## Fkbp3 – peptidylprolyl isomerase, Rattus norvegicus

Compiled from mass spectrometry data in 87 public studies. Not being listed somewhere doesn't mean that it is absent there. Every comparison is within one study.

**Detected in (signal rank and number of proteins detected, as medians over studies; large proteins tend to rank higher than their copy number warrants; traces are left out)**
* heart primordium: no. 160 of 7200 (1 study)
* primitive heart tube: no. 210 of 7100 (1 study)
* cultured neuronal cells: no. 230 of 6300 (1 study)
* right ventricle: no. 530 of 5300 (1 study)
* left ventricle: no. 540 of 5400 (1 study)
* INS-1 cells: no. 570 of 5000 (1 study)
* submandibular gland: no. 590 of 4700 (1 study)
* plantaris muscle: no. 290 of 1100 (1 study)
* cardiomyocytes: no. 550 of 4000 (3 studies, 360 to 640)
* astrocytes: no. 420 of 2200 (2 studies, 320 to 520)
* heart left ventricle: no. 510 of 3300 (5 studies, 380 to 940)
* thymus: no. 560 of 3800 (1 study)
* cortical neurons: no. 520 of 3300 (2 studies, 420 to 620)
* cardiac fibroblasts: no. 490 of 2800 (1 study)
* heart: no. 550 of 3200 (10 studies, middle half 410 to 600)
* right atrium: no. 740 of 5700 (1 study)
* skeletal muscle: no. 570 of 3400 (1 study)
* RCS cells: no. 560 of 3400 (1 study)
* left atrium: no. 730 of 5600 (1 study)
* ovary: no. 480 of 2400 (1 study)
* R28 cells: no. 690 of 4200 (1 study)
* PC12 cells: no. 650 of 3700 (2 studies, 380 to 920)
* frontal cortex: no. 820 of 5800 (2 studies, 550 to 1100)
* medial amygdala: no. 760 of 4500 (1 study)
* nucleus accumbens: no. 900 of 5900 (2 studies, 580 to 1200)
* bone marrow mesenchymal stromal cells: no. 1100 of 7300 (1 study)
* visual cortex: no. 550 of 1900 (1 study)
* kidney: no. 990 of 6200 (4 studies, 700 to 1300)
* kidney tubules: no. 1100 of 5900 (1 study)
* cerebellar white matter: no. 960 of 4900 (1 study)
* testis: no. 930 of 4400 (2 studies, 860 to 1000)
* cerebral cortex: no. 890 of 3900 (1 study)
* neurointermediate lobe of pituitary: no. 1200 of 7400 (2 studies, 830 to 1700)
* trigeminal ganglion: no. 1000 of 4800 (1 study)
* oligodendrocyte precursor cells: no. 890 of 3400 (1 study)
* liver: no. 1000 of 3600 (8 studies, middle half 890 to 1100)
* INS-1E cells: no. 1300 of 6300 (2 studies, 1200 to 1400)
* tibialis anterior muscle: no. 430 of 640 (1 study)
* C6 cells: no. 490 of 770 (1 study)
* medial prefrontal cortex: no. 1300 of 4500 (1 study)
* spermatids: no. 1200 of 4200 (1 study)
* Sertoli cells: no. 1300 of 4400 (1 study)
* spinal cord: no. 1600 of 6700 (2 studies)
* prostate: no. 1200 of 3900 (1 study)
* NR8383 cells: no. 1500 of 6000 (1 study)
* cerebellum molecular layer: no. 1400 of 5100 (1 study)
* hippocampus: no. 1300 of 4200 (10 studies, middle half 1100 to 1500)
* spermatocytes: no. 1400 of 4300 (1 study)
* lung: no. 1800 of 7600 (2 studies, 1800 to 1900)
* glomerulus: no. 1700 of 6200 (1 study)
* atrial cardiomyocytes: no. 1400 of 4400 (1 study)
* spinal dorsal horn: no. 890 of 1700 (1 study)
* brain: no. 1300 of 3300 (5 studies, 790 to 1600)
* cardiomyocyte-neuron co-culture: no. 1200 of 2500 (1 study)
* primary hepatocytes: no. 1200 of 2200 (1 study)
* neocortex: no. 1500 of 3300 (1 study)

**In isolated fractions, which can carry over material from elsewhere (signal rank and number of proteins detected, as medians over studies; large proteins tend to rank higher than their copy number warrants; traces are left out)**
* cultured neuronal cells, culture medium: no. 230 of 2900 (1 study)
* right ventricle, mitochondria: no. 380 of 2500 (1 study)
* INS-1E cells, membranes: no. 1200 of 9300 (1 study)
* brain, synaptic vesicles: no. 860 of 3200 (1 study)
* INS-1E cells, cytoplasm: no. 1300 of 6800 (1 study)
* frontal cortex, synaptosomes: no. 1400 of 6700 (1 study)

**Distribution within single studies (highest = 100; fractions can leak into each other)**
* skeletal muscle 100, testis 49, kidney 40, lung 21
* fractions of INS-1E cells: cytoplasm 100, membranes 94, whole 67, nucleus 6

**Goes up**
* 7-day myotubes vs undifferentiated myoblasts — membrane-enriched fraction of rat L6 myoblast cell line differentiated into myotubes — 1.4x (n=3)
* pork protein diet vs casein diet — liver of male Sprague-Dawley rats — 1.8x (n=10)

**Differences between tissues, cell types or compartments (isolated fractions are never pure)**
* defect callus with scaffold vs contralateral bone, diabetic rats, 21 days — femoral bone tissue of rats — 1.7x higher (n=4)
* nucleus vs total lysate — Rattus norvegicus INS-1E cells — 11x lower (n=3)
* tubules vs glomeruli, after ex vivo perifusion — Rattus norvegicus — 2.3x higher (n=3)
* lung vs kidney — Rattus norvegicus — 2x lower (n=4)
* right atrium vs right ventricle — heart tissue of rats — 1.7x lower (n=3)
* leg muscle vs kidney — Rattus norvegicus — 2.8x higher (n=4)